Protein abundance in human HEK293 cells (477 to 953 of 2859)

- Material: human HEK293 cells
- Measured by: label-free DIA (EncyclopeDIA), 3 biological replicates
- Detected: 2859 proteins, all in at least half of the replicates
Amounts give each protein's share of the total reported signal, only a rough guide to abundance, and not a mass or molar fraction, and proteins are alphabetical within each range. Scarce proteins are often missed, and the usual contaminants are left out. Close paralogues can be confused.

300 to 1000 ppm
ABCF1; ACADVL; ACAT1; ACP1; ACTR1A; ACTR1B; ACTR2; ADSS2; ALDH7A1; ANXA7; AP2B1; ARF4; BAG6; BSG; CBX3; CCAR2; CKAP5; COPB1; COX5A; DNAJC7; DNMT1; DPYSL2; DRG1; DUT; ECH1.
EIF2S1; EIF3D; EIF3F; EIF3L; EIF4B; EIF4H; EIF5B; EWSR1; FAU; GFPT1; GLO1; GLRX3; GMPS; GNB1; GOT1; H2AZ1; HADHB; HNRNPF; HYOU1; IMMT; ITGB1; KIF5B; LAP3; LRRC47; MAP4.
MSN; MT-CO2; MYL6; MYL6B; NARS1; NDUFS3; NOMO3; NSF; PAFAH1B1; PCNA; PDHB; PGM1; PGRMC1; PNP; PPM1G; PPP2CB; PPP2R2A; PRDX5; PSMA2; PSMA3; PSMA4; PSMA5; PSMB1; PSMB2; PSMC3.
PSME3; RAB13; RAB15; RAB33B; RAB35; RAB3D; RAB6A; RBM39; RCC1; RPA1; RPL10A; RPL21; RPL28; RPL32; RPN2; RRM1; RTCB; SCP2; SEC24C; SEPTIN9; SERPINB6; SETSIP; SF1; SFXN1; SLC25A6.
SLC3A2; SMC1A; SRM; SRSF10; TBCB; TNPO1; TRA2B; TUBB6; UBE2M; UGGT1; USP9X; YARS1; YBX1; YWHAH.

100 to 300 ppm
ABCD3; ABCE1; ACAA2; ACAT2; ACIN1; ACSL3; ACSL4; ACTN1; ADAR; AHSA1; AIMP2; AK1.
AKR1A1; AKR1B1; ALDH3A2; ANP32B; ANP32CP; ANXA11; ANXA3; ANXA4; AP1B1; AP2A1; APEH; API5.
ARL2; ARPC2; ARPC4; ARPC5; ASNS; ATP5F1D; ATP5ME; ATP5MF; ATP5PB; ATP6V1A; ATP6V1B2; ATXN2L.
BAG2; BANF1; BCAP31; BCLAF1; BLMH; BLVRA; BOLA2; BPNT1; BTF3; C1QBP; CACYBP; CALM1.
CALU; CAPNS1; CAPRIN1; CBR3; CBX5; CC2D1A; CCDC124; CENPV; CFL2; CHCHD3; CHD4; CLTA.
CNDP2; CNPY2; COMT; COPG1; COPG2; COX7A2; CPD; CPSF6; CSNK2A1; CTNNA1; CTPS1; CTTN.
CUL1; CUTA; CYB5R3; CYFIP1; DBN1; DBNL; DCTN1; DDX18; DDX19A; DDX23; DDX42; DDX47.
DDX50; DIAPH1; DNAJA2; DNAJB1; DNM1L; DNM2; DNPH1; DPP3; DSG2; DSTN; EBNA1BP2; ECPAS.
EDC4; EEF1B2; EIF1AY; EIF2AK2; EIF2S2; EIF3K; EIF3M; EIF4G2; EIF4G3; EIF5; ELAC2; EMC1.
EMD; EMG1; EPB41L2; ERO1A; ERP44; ETF1; FABP5; FAM98B; FARSA; FEN1; FKBP10; FKBP3.
FKBP8; FLOT1; FLOT2; GALK1; GET3; GGCT; GGH; GLA; GLOD4; GNAI2; GNAI3; GNAS.
GNB2; GNB3; GPD2; GPS1; GPX1; GRSF1; GSR; GSTM3; GTPBP4; H1-10; HADH; HAT1.
HCFC1; HDAC1; HDGF; HEXB; HINT1; HLA-B; HMGB1P1; HMGB3; HNRNPUL2; HSP90AB4P; HUWE1; IGF2BP2.
IGF2R; IPO4; IPO7; ISOC1; ISYNA1; JPT1; JUP; KARS1; KCTD12; KHDRBS1; KIF5C; LAMP1.
LARP1; LARP1B; LASP1; LGALS3BP; LIMA1; LMAN2; LUC7L; LUC7L2; MAGOH; MAP1B; MAPRE1; MARCKS.
MARCKSL1; MAT2B; MCCC2; MDC1; ME2; MKI67; MOGS; MRPL12; MSH2; MSH6; MTHFD1L; MTREX.
MUC5AC; MYDGF; MYG1; MYO1C; NAA15; NAMPT; NAP1L4; NAXE; NCAPH; NDUFS1; NHERF1; NME2.
NMT1; NOLC1; NOP56; NSDHL; NSFL1C; NUDT21; NUDT5; NUMA1; NUP133; NUP155; NUP210; NUP93.
NUTF2; OTUB1; PCYOX1; PDCD6; PDHA1; PDLIM1; PFDN2; PFKL; PFKM; PITPNB; PITRM1; PLIN3.
PLOD1; PLOD3; PMPCB; POR; PPA2; PPP1CB; PREP; PRKAR1A; PRPF6; PRPSAP2; PSIP1; PSMD12.
PSMD13; PSMD14; PSMD6; PSMD7; PSME1; PSPC1; PTBP3; PUF60; RAB10; RAB18; RAB1A; RAB9A.
RAC2; RALY; RANBP2; RBBP7; RBM3; RCN1; RCN2; RDX; RFC2; RHOA; RNPEP; RNPS1.
RPA3; RPL19; RPL31; RPS21; RPS26; RPS27; RPS4Y1; RRBP1; RRM2; RRP1B; RTRAF; S100A11.
SAE1; SAFB; SAR1A; SARS1; SDHB; SEC22B; SEC23A; SEPTIN7; SERBP1; SF3A1; SF3A3; SF3B6.
SH3BGRL3; SHMT1; SLC1A5; SLC25A13; SMARCA5; SMC3; SMC4; SMCHD1; SMU1; SNRPB; SNRPD1; SNRPD2.
SNRPE; SNRPF; SNRPGP15; SNU13; SOD2; SPAG9; SRI; SRP14; SRP54; SRP68; SRP72; SRRT.
SRSF6; SSBP1; SSR4; STAT1; STUB1; STX7; TBCE; TCERG1; TCOF1; TES; THRAP3; TIMM13.
TIMM44; TIMM50; TOR1AIP1; TPM4; TPR; TPT1; TRA2A; TRIM25; TRMT112; TTLL12; TUBB2B; TUBB3.
TUBB4B; TXN; TXNDC17; TXNRD1; TYMS; U2AF1; UBAP2L; UBE2D3; UBE2V1; UFL1; UGDH; UGP2.
UNC45A; UQCRC2; USO1; USP14; USP39; VPS35; XPO1; XPO5; XRN2; YBX3; YWHAB; ZC3HAV1.
ZNF326; ZNF428; ZYX.